# FKBP70 (70 kDa peptidyl-prolyl isomerase) in Triticum aestivum

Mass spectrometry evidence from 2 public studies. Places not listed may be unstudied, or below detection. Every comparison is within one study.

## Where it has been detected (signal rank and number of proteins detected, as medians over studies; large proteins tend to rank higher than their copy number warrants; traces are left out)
• root — no. 250 of 6100 (1 study)
• wheat flour — no. 800 of 1900 (1 study)
• sourdough (microbial community with Triticum aestivum) — no. 1300 of 2500 (1 study)